Proteins in extracellular vesicles from human NCI-N87 gastric carcinoma cell culture supernatant (rows 1–551 of 2204)

NCI-N87 is a human gastric carcinoma cell line known for amplification of the ERBB2 (HER2) gene. Extracellular vesicles released into the culture medium were collected by ultracentrifugation, and their proteins were identified by label-free LC-MS/MS.

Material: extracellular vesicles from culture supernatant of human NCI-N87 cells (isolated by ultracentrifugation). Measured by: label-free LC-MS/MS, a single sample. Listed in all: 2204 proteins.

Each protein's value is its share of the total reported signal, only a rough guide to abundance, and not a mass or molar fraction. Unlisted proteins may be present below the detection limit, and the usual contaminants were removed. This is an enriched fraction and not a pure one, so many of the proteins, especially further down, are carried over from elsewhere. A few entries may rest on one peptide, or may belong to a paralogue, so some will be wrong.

EZR [P15311] [62000 ppm]
UBB [P0CG47] [31000 ppm]
EPS8 [Q12929] [31000 ppm]
ANXA2 [P07355] [19000 ppm]
ASAP2 [O43150] [19000 ppm]
GPRC5A [Q8NFJ5] [18000 ppm]
EPS8L2 [Q9H6S3] [17000 ppm]
ACTB [P60709] [17000 ppm]
HSPA8 [P11142] [14000 ppm]
MSN [P26038] [13000 ppm]
EPS8L1 [Q8TE68] [11000 ppm]
H4C1 [P62805] [10000 ppm]
CHMP2A [O43633] [7600 ppm]
BAIAP2 [Q9UQB8] [7500 ppm]
EPS8L3 [Q8TE67] [6800 ppm]
H3-3A [P84243] [6400 ppm]
PDCD6IP [Q8WUM4] [6300 ppm]
ATP1A1 [P05023] [6200 ppm]
MUC1 [P15941] [6100 ppm]
DSP [P15924] [5800 ppm]
ANXA1 [P04083] [5600 ppm]
TMC5 [Q6UXY8] [5300 ppm]
IST1 [P53990] [5200 ppm]
CD109 [Q6YHK3] [5200 ppm]
HSPA1B [P0DMV9] [4800 ppm]
CHMP4B [Q9H444] [4500 ppm]
ALPP [P05187] [4400 ppm]
H2BC18 [Q5QNW6] [4400 ppm]
TUBB [P07437] [4400 ppm]
SLC2A1 [P11166] [4300 ppm]
MYOF [Q9NZM1] [4300 ppm]
ERBB2 [P04626] [4100 ppm]
CHMP4C [Q96CF2] [3900 ppm]
CFL1 [P23528] [3900 ppm]
SLC16A1 [P53985] [3800 ppm]
TMC4 [Q7Z404] [3700 ppm]
MUC13 [Q9H3R2] [3600 ppm]
PPIA [P62937] [3600 ppm]
LSR [Q86X29] [3500 ppm]
GRB7 [Q14451] [3500 ppm]
ENO1 [P06733] [3400 ppm]
SLC3A2 [P08195] [3400 ppm]
CHMP1A [Q9HD42] [3100 ppm]
EHD1 [Q9H4M9] [3000 ppm]
MFGE8 [Q08431] [3000 ppm]
STX4 [Q12846] [2900 ppm]
VPS4B [O75351] [2900 ppm]
MYH9 [P35579] [2800 ppm]
PKM [P14618] [2800 ppm]
NT5E [P21589] [2800 ppm]
EHD4 [Q9H223] [2600 ppm]
RAC1 [P63000] [2500 ppm]
TNIK [Q9UKE5] [2500 ppm]
FRK [P42685] [2400 ppm]
BROX [Q5VW32] [2400 ppm]
RAC3 [P60763] [2300 ppm]
ITGB1 [P05556] [2300 ppm]
PACSIN2 [Q9UNF0] [2300 ppm]
HLA-B [P01889] [2300 ppm]
DIP2B [Q9P265] [2300 ppm]
STX3 [Q13277] [2200 ppm]
YWHAZ [P63104] [2200 ppm]
HSP90AB1 [P08238] [2100 ppm]
TACSTD2 [P09758] [2000 ppm]
TSG101 [Q99816] [2000 ppm]
FLNA [P21333] [1900 ppm]
EEF1A1 [P68104] [1900 ppm]
SARG [Q9BW04] [1900 ppm]
STXBP2 [Q15833] [1900 ppm]
ANXA11 [P50995] [1700 ppm]
BLOC1S4 [Q9NUP1] [1700 ppm]
HLA-C [P10321] [1700 ppm]
ACLY [P53396] [1700 ppm]
JUP [P14923] [1700 ppm]
LAMP1 [P11279] [1700 ppm]
GPRC5C [Q9NQ84] [1600 ppm]
BST2 [Q10589] [1600 ppm]
ITGB4 [P16144] [1600 ppm]
CHMP1B [Q7LBR1] [1500 ppm]
H2BC21 [Q16778] [1500 ppm]
MVP [Q14764] [1500 ppm]
SLC1A5 [Q15758] [1500 ppm]
RAP1B [P61224] [1500 ppm]
MELTF [P08582] [1500 ppm]
PPL [O60437] [1400 ppm]
EPHA2 [P29317] [1400 ppm]
ACTN4 [O43707] [1400 ppm]
ALDOA [P04075] [1400 ppm]
CHMP3 [Q9Y3E7] [1400 ppm]
SPINT2 [O43291] [1400 ppm]
AHNAK [Q09666] [1300 ppm]
CTNNA1 [P35221] [1300 ppm]
GDF15 [Q99988] [1300 ppm]
ANXA3 [P12429] [1300 ppm]
RAB11A [P62491] [1200 ppm]
CHMP2B [Q9UQN3] [1200 ppm]
CTNND1 [O60716] [1200 ppm]
VAMP8 [Q9BV40] [1100 ppm]
GNA13 [Q14344] [1100 ppm]
GIPC1 [O14908] [1100 ppm]
ANXA4 [P09525] [1100 ppm]
PSMA1 [P25786] [1100 ppm]
COPB2 [P35606] [1100 ppm]
SDCBP [O00560] [1000 ppm]
MYO1C [O00159] [1000 ppm]
AZGP1 [P25311] [1000 ppm]
SLC7A5 [Q01650] [1000 ppm]
GGCT [O75223] [1000 ppm]
H2AC25 [Q7L7L0] [1000 ppm]
H3-7 [Q5TEC6] [960 ppm]
BAIAP2L1 [Q9UHR4] [940 ppm]
SRSF7 [Q16629] [930 ppm]
MVB12A [Q96EY5] [930 ppm]
ATP1B1 [P05026] [920 ppm]
TAOK1 [Q7L7X3] [920 ppm]
OCLN [Q16625] [920 ppm]
PDCD10 [Q9BUL8] [890 ppm]
ALDH3B1 [P43353] [880 ppm]
CAPN7 [Q9Y6W3] [850 ppm]
NHERF2 [Q15599] [850 ppm]
GDI2 [P50395] [830 ppm]
STRAP [Q9Y3F4] [830 ppm]
NHERF1 [O14745] [830 ppm]
EEF2 [P13639] [810 ppm]
ITGA6 [P23229] [810 ppm]
PLAA [Q9Y263] [810 ppm]
BSG [P35613] [810 ppm]
ARHGAP27 [Q6ZUM4] [790 ppm]
LYZ [P61626] [780 ppm]
EVPL [Q92817] [780 ppm]
RALA [P11233] [770 ppm]
PTGFRN [Q9P2B2] [770 ppm]
FLOT1 [O75955] [770 ppm]
AQP5 [P55064] [770 ppm]
ACE [P12821] [770 ppm]
EPN1 [Q9Y6I3] [750 ppm]
MYH14 [Q7Z406] [750 ppm]
ACTN1 [P12814] [740 ppm]
LGALS3BP [Q08380] [730 ppm]
ARHGAP18 [Q8N392] [720 ppm]
CLIC4 [Q9Y696] [720 ppm]
APMAP [Q9HDC9] [700 ppm]
YES1 [P07947] [690 ppm]
CPSF3 [Q9UKF6] [690 ppm]
SDCBP2 [Q9H190] [680 ppm]
PGK1 [P00558] [680 ppm]
RDX [P35241] [680 ppm]
LMNA [P02545] [670 ppm]
PLEC [Q15149] [670 ppm]
ARRDC1 [Q8N5I2] [660 ppm]
CC2D1A [Q6P1N0] [650 ppm]
CYSRT1 [A8MQ03] [630 ppm]
ST13 [P50502] [630 ppm]
MITD1 [Q8WV92] [620 ppm]
PTPRJ [Q12913] [620 ppm]
VIL1 [P09327] [610 ppm]
GNAS [Q5JWF2] [610 ppm]
HSPA2 [P54652] [610 ppm]
GULP1 [Q9UBP9] [600 ppm]
PACSIN3 [Q9UKS6] [600 ppm]
LITAF [Q99732] [600 ppm]
H1-3 [P16402] [590 ppm]
ADAM10 [O14672] [590 ppm]
ARG1 [P05089] [590 ppm]
CLDN3 [O15551] [580 ppm]
ANXA13 [P27216] [580 ppm]
VPS4A [Q9UN37] [580 ppm]
RAB7A [P51149] [570 ppm]
RHOA [P61586] [560 ppm]
VPS26A [O75436] [550 ppm]
TUBB4B [P68371] [550 ppm]
SCAMP1 [O15126] [540 ppm]
H2AZ2 [Q71UI9] [540 ppm]
NQO1 [P15559] [530 ppm]
USP6NL [Q92738] [530 ppm]
TLN1 [Q9Y490] [530 ppm]
S100A9 [P06702] [530 ppm]
DHX30 [Q7L2E3] [520 ppm]
LAMB1 [P07942] [500 ppm]
VCL [P18206] [500 ppm]
CD55 [P08174] [500 ppm]
PCDH1 [Q08174] [500 ppm]
TAOK3 [Q9H2K8] [490 ppm]
CLIC1 [O00299] [490 ppm]
RAB44 [Q7Z6P3] [490 ppm]
PLXNB2 [O15031] [470 ppm]
ICAM1 [P05362] [470 ppm]
THBS1 [P07996] [470 ppm]
PRDX1 [Q06830] [470 ppm]
IQGAP1 [P46940] [460 ppm]
SPAST [Q9UBP0] [460 ppm]
H2AC20 [Q16777] [460 ppm]
MARCKS [P29966] [450 ppm]
HSPG2 [P98160] [450 ppm]
DYNC1H1 [Q14204] [450 ppm]
CNP [P09543] [450 ppm]
DSTN [P60981] [440 ppm]
CLTC [Q00610] [440 ppm]
ATP2B4 [P23634] [440 ppm]
ARHGDIA [P52565] [420 ppm]
MYO1D [O94832] [420 ppm]
TMBIM1 [Q969X1] [420 ppm]
PKP3 [Q9Y446] [420 ppm]
SRC [P12931] [420 ppm]
SLC12A2 [P55011] [420 ppm]
GNAI3 [P08754] [410 ppm]
PKDREJ [Q9NTG1] [410 ppm]
COL17A1 [Q9UMD9] [410 ppm]
RALB [P11234] [400 ppm]
SH3BP4 [Q9P0V3] [400 ppm]
EPCAM [P16422] [400 ppm]
HSP90AA1 [P07900] [400 ppm]
YWHAG [P61981] [390 ppm]
ITGB3 [P05106] [390 ppm]
SNF8 [Q96H20] [390 ppm]
GOT1 [P17174] [370 ppm]
KLK10 [O43240] [370 ppm]
FASN [P49327] [370 ppm]
CD9 [P21926] [370 ppm]
AHCY [P23526] [360 ppm]
PLCB3 [Q01970] [360 ppm]
RAN [P62826] [360 ppm]
VASP [P50552] [360 ppm]
RAB14 [P61106] [350 ppm]
ADAM9 [Q13443] [350 ppm]
CAPN5 [O15484] [350 ppm]
RAB15 [P59190] [350 ppm]
ATP2B1 [P20020] [350 ppm]
CCT8 [P50990] [340 ppm]
HGS [O14964] [340 ppm]
LAMA3 [Q16787] [340 ppm]
MYO6 [Q9UM54] [340 ppm]
AKAP17A [Q02040] [340 ppm]
KRT8 [P05787] [340 ppm]
SERPINB1 [P30740] [330 ppm]
TFRC [P02786] [330 ppm]
ADGRG6 [Q86SQ4] [330 ppm]
STK26 [Q9P289] [330 ppm]
STX7 [O15400] [320 ppm]
SLC2A3 [P11169] [320 ppm]
VTCN1 [Q7Z7D3] [320 ppm]
IGSF8 [Q969P0] [320 ppm]
STAMBP [O95630] [320 ppm]
STXBP3 [O00186] [320 ppm]
AFDN [P55196] [310 ppm]
S100A16 [Q96FQ6] [310 ppm]
PI4KA [P42356] [310 ppm]
STIP1 [P31948] [310 ppm]
WDR1 [O75083] [310 ppm]
CD47 [Q08722] [310 ppm]
FLOT2 [Q14254] [300 ppm]
PRSS8 [Q16651] [300 ppm]
AGRN [O00468] [300 ppm]
CHMP5 [Q9NZZ3] [300 ppm]
STK24 [Q9Y6E0] [300 ppm]
TPI1 [P60174] [300 ppm]
LAMC2 [Q13753] [300 ppm]
CHMP6 [Q96FZ7] [300 ppm]
IL1RAP [Q9NPH3] [300 ppm]
IDH1 [O75874] [300 ppm]
EPHX2 [P34913] [300 ppm]
PPP2CB [P62714] [300 ppm]
RUVBL2 [Q9Y230] [300 ppm]
S100A11 [P31949] [290 ppm]
CTSD [P07339] [280 ppm]
SLMAP [Q14BN4] [280 ppm]
LOXL4 [Q96JB6] [280 ppm]
RAB35 [Q15286] [270 ppm]
PGAM1 [P18669] [270 ppm]
RAB1B [Q9H0U4] [270 ppm]
TJP2 [Q9UDY2] [260 ppm]
ZDHHC5 [Q9C0B5] [260 ppm]
GPC1 [P35052] [260 ppm]
SLC44A2 [Q8IWA5] [260 ppm]
RPS3A [P61247] [260 ppm]
PDIA3 [P30101] [260 ppm]
SHROOM2 [Q13796] [250 ppm]
PTK7 [Q13308] [250 ppm]
CAPG [P40121] [250 ppm]
PALS1 [Q8N3R9] [250 ppm]
SCARB2 [Q14108] [250 ppm]
YWHAB [P31946] [250 ppm]
STXBP1 [P61764] [250 ppm]
SH3GL1 [Q99961] [250 ppm]
CEMIP2 [Q9UHN6] [250 ppm]
ANXA5 [P08758] [250 ppm]
PAFAH1B1 [P43034] [240 ppm]
VTA1 [Q9NP79] [240 ppm]
PKP1 [Q13835] [240 ppm]
DAAM1 [Q9Y4D1] [240 ppm]
ARF6 [P62330] [240 ppm]
BAG2 [O95816] [240 ppm]
ALPG [P10696] [240 ppm]
KRAS [P01116] [240 ppm]
TARS1 [P26639] [240 ppm]
CPNE3 [O75131] [240 ppm]
LYN [P07948] [240 ppm]
ITGA2 [P17301] [240 ppm]
GPI [P06744] [230 ppm]
LDHA [P00338] [230 ppm]
CAP1 [Q01518] [230 ppm]
KIF5B [P33176] [230 ppm]
CAPN1 [P07384] [230 ppm]
CHMP4A [Q9BY43] [230 ppm]
RPS3 [P23396] [230 ppm]
RAP2B [P61225] [230 ppm]
TCP1 [P17987] [230 ppm]
CDH1 [P12830] [230 ppm]
SNX18 [Q96RF0] [230 ppm]
ARF3 [P61204] [220 ppm]
KIF20B [Q96Q89] [220 ppm]
LAMA5 [O15230] [220 ppm]
HSPA5 [P11021] [220 ppm]
CAT [P04040] [220 ppm]
C3 [P01024] [220 ppm]
S100A8 [P05109] [220 ppm]
EEF1G [P26641] [210 ppm]
SFN [P31947] [210 ppm]
CYFIP2 [Q96F07] [210 ppm]
YWHAE [P62258] [210 ppm]
JAK1 [P23458] [210 ppm]
GSTO1 [P78417] [210 ppm]
NF2 [P35240] [210 ppm]
STOM [P27105] [210 ppm]
SERINC5 [Q86VE9] [200 ppm]
HLA-A [P04439] [200 ppm]
GSTP1 [P09211] [200 ppm]
VCP [P55072] [200 ppm]
CD58 [P19256] [200 ppm]
ALMS1 [Q8TCU4] [200 ppm]
GLIPR2 [Q9H4G4] [200 ppm]
NUP188 [Q5SRE5] [200 ppm]
SLK [Q9H2G2] [200 ppm]
ITCH [Q96J02] [200 ppm]
YARS1 [P54577] [200 ppm]
APLP2 [Q06481] [200 ppm]
MINK1 [Q8N4C8] [200 ppm]
SLC44A1 [Q8WWI5] [190 ppm]
PLCD3 [Q8N3E9] [190 ppm]
CTTN [Q14247] [190 ppm]
ACTR3 [P61158] [190 ppm]
EGFR [P00533] [190 ppm]
NCCRP1 [Q6ZVX7] [190 ppm]
TSPYL5 [Q86VY4] [190 ppm]
PGD [P52209] [190 ppm]
CYBRD1 [Q53TN4] [190 ppm]
CXADR [P78310] [190 ppm]
HSPB1 [P04792] [190 ppm]
KRT7 [P08729] [190 ppm]
EEF1D [P29692] [190 ppm]
GSN [P06396] [190 ppm]
NIBAN2 [Q96TA1] [190 ppm]
RRAS [P10301] [190 ppm]
SDC4 [P31431] [190 ppm]
APOE [P02649] [190 ppm]
PHGDH [O43175] [180 ppm]
HSPA4 [P34932] [180 ppm]
RHOF [Q9HBH0] [180 ppm]
SERINC1 [Q9NRX5] [180 ppm]
CUL4A [Q13619] [180 ppm]
SLC4A2 [P04920] [180 ppm]
RAB13 [P51153] [180 ppm]
PHACTR4 [Q8IZ21] [180 ppm]
TMEM106B [Q9NUM4] [180 ppm]
EIF4A1 [P60842] [180 ppm]
RAB10 [P61026] [180 ppm]
TUBA4A [P68366] [180 ppm]
ADGRE5 [P48960] [170 ppm]
DDR1 [Q08345] [170 ppm]
NOSTRIN [Q8IVI9] [170 ppm]
UGDH [O60701] [170 ppm]
CAB39 [Q9Y376] [170 ppm]
PI4K2A [Q9BTU6] [170 ppm]
MYH10 [P35580] [170 ppm]
LGALS3 [P17931] [170 ppm]
MPZL1 [O95297] [170 ppm]
HSP90B1 [P14625] [170 ppm]
MYO1B [O43795] [160 ppm]
STAM2 [O75886] [160 ppm]
LDHB [P07195] [160 ppm]
TMEM30A [Q9NV96] [160 ppm]
VPS36 [Q86VN1] [160 ppm]
GANAB [Q14697] [160 ppm]
MOB1B [Q7L9L4] [160 ppm]
SF3B3 [Q15393] [160 ppm]
GRB2 [P62993] [160 ppm]
ATP2A2 [P16615] [160 ppm]
PPP1R13L [Q8WUF5] [160 ppm]
LRBA [P50851] [160 ppm]
AARS1 [P49588] [160 ppm]
ZG16B [Q96DA0] [150 ppm]
XRCC6 [P12956] [150 ppm]
MYRF [Q9Y2G1] [150 ppm]
LAMB3 [Q13751] [150 ppm]
MSLN [Q13421] [150 ppm]
SERPINB6 [P35237] [150 ppm]
VPS28 [Q9UK41] [150 ppm]
RACGAP1 [Q9H0H5] [150 ppm]
ZC3HAV1 [Q7Z2W4] [150 ppm]
DNAJA1 [P31689] [150 ppm]
GNAI2 [P04899] [150 ppm]
ANXA7 [P20073] [150 ppm]
UBE2M [P61081] [150 ppm]
DDX3X [O00571] [140 ppm]
HYOU1 [Q9Y4L1] [140 ppm]
DNASE1L1 [P49184] [140 ppm]
TALDO1 [P37837] [140 ppm]
FLNB [O75369] [140 ppm]
TPPP3 [Q9BW30] [140 ppm]
CEMIP [Q8WUJ3] [140 ppm]
KCNA7 [Q96RP8] [140 ppm]
RIMBP3C [A6NJZ7] [140 ppm]
PLP2 [Q04941] [140 ppm]
PITPNB [P48739] [140 ppm]
RAP2A [P10114] [140 ppm]
TECR [Q9NZ01] [140 ppm]
M6PR [P20645] [130 ppm]
ITGA3 [P26006] [130 ppm]
AHCYL1 [O43865] [130 ppm]
DNAH8 [Q96JB1] [130 ppm]
LASP1 [Q14847] [130 ppm]
PPP4C [P60510] [130 ppm]
RNF149 [Q8NC42] [130 ppm]
GNAQ [P50148] [130 ppm]
ASS1 [P00966] [130 ppm]
CDHR2 [Q9BYE9] [130 ppm]
TUBA1B [P68363] [130 ppm]
NDRG1 [Q92597] [130 ppm]
CIB1 [Q99828] [130 ppm]
SERPINF1 [P36955] [130 ppm]
SEC16A [O15027] [130 ppm]
PLXNA1 [Q9UIW2] [130 ppm]
FAT1 [Q14517] [130 ppm]
NECTIN4 [Q96NY8] [130 ppm]
MTHFD1 [P11586] [130 ppm]
PKP2 [Q99959] [130 ppm]
HMGB2 [P26583] [130 ppm]
SLC5A1 [P13866] [120 ppm]
PTP4A1 [Q93096] [120 ppm]
YWHAH [Q04917] [120 ppm]
WIPF2 [Q8TF74] [120 ppm]
GNA11 [P29992] [120 ppm]
TBC1D10A [Q9BXI6] [120 ppm]
CCT6A [P40227] [120 ppm]
GAPDH [P04406] [120 ppm]
TMEM59 [Q9BXS4] [120 ppm]
MARCKSL1 [P49006] [120 ppm]
GOLGA7 [Q7Z5G4] [120 ppm]
ULBP2 [Q9BZM5] [120 ppm]
ARL8B [Q9NVJ2] [120 ppm]
VPS35 [Q96QK1] [120 ppm]
MAP4K4 [O95819] [120 ppm]
XRCC5 [P13010] [120 ppm]
SERPINA12 [Q8IW75] [120 ppm]
F10 [P00742] [120 ppm]
SSB [P05455] [120 ppm]
RAB34 [Q9BZG1] [120 ppm]
CAPZB [P47756] [110 ppm]
NPEPPS [P55786] [110 ppm]
CAPRIN1 [Q14444] [110 ppm]
CDCP1 [Q9H5V8] [110 ppm]
SNX9 [Q9Y5X1] [110 ppm]
UBE2L3 [P68036] [110 ppm]
UBA1 [P22314] [110 ppm]
CSRP1 [P21291] [110 ppm]
HMGA1 [P17096] [110 ppm]
CLIC3 [O95833] [110 ppm]
LNPEP [Q9UIQ6] [110 ppm]
G6PD [P11413] [110 ppm]
NME1 [P15531] [110 ppm]
PFN1 [P07737] [110 ppm]
TKT [P29401] [110 ppm]
DNAJB2 [P25686] [110 ppm]
KRT19 [P08727] [110 ppm]
H2AC21 [Q8IUE6] [110 ppm]
ATP1B3 [P54709] [110 ppm]
MLF2 [Q15773] [110 ppm]
DARS1 [P14868] [110 ppm]
SLC12A7 [Q9Y666] [110 ppm]
TJP1 [Q07157] [110 ppm]
RAB25 [P57735] [110 ppm]
RHOG [P84095] [110 ppm]
PYGB [P11216] [110 ppm]
GARS1 [P41250] [110 ppm]
PROM2 [Q8N271] [100 ppm]
YWHAQ [P27348] [100 ppm]
PPP1CA [P62136] [100 ppm]
DOCK9 [Q9BZ29] [100 ppm]
VAT1 [Q99536] [100 ppm]
SHC1 [P29353] [100 ppm]
ANXA6 [P08133] [100 ppm]
TAOK2 [Q9UL54] [100 ppm]
CD44 [P16070] [100 ppm]
RPL7A [P62424] [100 ppm]
MGRN1 [O60291] [100 ppm]
IRS1 [P35568] [100 ppm]
RPL5 [P46777] [100 ppm]
CYSTM1 [Q9H1C7] [100 ppm]
ACTR2 [P61160] [100 ppm]
TIMP1 [P01033] [100 ppm]
PSMA7 [O14818] [100 ppm]
PRRX2 [Q99811] [100 ppm]
ARPC2 [O15144] [100 ppm]
ABI1 [Q8IZP0] [99 ppm]
NAA15 [Q9BXJ9] [98 ppm]
NEU3 [Q9UQ49] [98 ppm]
ATP6V0A1 [Q93050] [98 ppm]
SLC15A1 [P46059] [97 ppm]
KIF23 [Q02241] [97 ppm]
COG3 [Q96JB2] [97 ppm]
PPP1CB [P62140] [97 ppm]
STRA6 [Q9BX79] [97 ppm]
PARK7 [Q99497] [96 ppm]
EDF1 [O60869] [96 ppm]
NRAS [P01111] [96 ppm]
RPS8 [P62241] [96 ppm]
WASF2 [Q9Y6W5] [95 ppm]
ARPC1B [O15143] [95 ppm]
RAB5C [P51148] [95 ppm]
DTX4 [Q9Y2E6] [95 ppm]
AP2B1 [P63010] [95 ppm]
PLD3 [Q8IV08] [94 ppm]
NAPA [P54920] [94 ppm]
NUMB [P49757] [94 ppm]
RPL7 [P18124] [94 ppm]
COTL1 [Q14019] [94 ppm]
BAIAP2L2 [Q6UXY1] [93 ppm]
CCT7 [Q99832] [93 ppm]
TRAP1 [Q12931] [93 ppm]
PTPN23 [Q9H3S7] [92 ppm]
RSU1 [Q15404] [92 ppm]
PDLIM5 [Q96HC4] [92 ppm]
FRRS1 [Q6ZNA5] [92 ppm]
MDH1 [P40925] [91 ppm]
TMEM33 [P57088] [91 ppm]
ITM2B [Q9Y287] [90 ppm]
F11R [Q9Y624] [90 ppm]
PRR4 [Q16378] [90 ppm]
CAPZA1 [P52907] [90 ppm]
BLVRB [P30043] [90 ppm]
HDGF [P51858] [89 ppm]
HMGB1 [P09429] [89 ppm]
B2M [P61769] [89 ppm]
CAPNS1 [P04632] [88 ppm]
ALDH1A1 [P00352] [88 ppm]
LGALS7 [P47929] [88 ppm]
PLSCR3 [Q9NRY6] [87 ppm]
SPTA1 [P02549] [87 ppm]
TAGLN2 [P37802] [87 ppm]
FERMT1 [Q9BQL6] [87 ppm]
C6orf132 [Q5T0Z8] [87 ppm]

Ezrin and the EPS8 family proteins (EPS8, EPS8L1, EPS8L2, EPS8L3), together with BAIAP2, are actin-bundling and membrane-linking proteins of microvilli, and they rank near the top, which suggests many vesicles derive from the apical brush-border surface. ERBB2 and its adaptor GRB7, whose genes lie in the same amplified chromosome 17q12 region, are both readily detected, as are epithelial mucins MUC1 and MUC13. ESCRT machinery (CHMP2A, CHMP4B, CHMP4C, CHMP1A, IST1, VPS4B, PDCD6IP) marks vesicle biogenesis.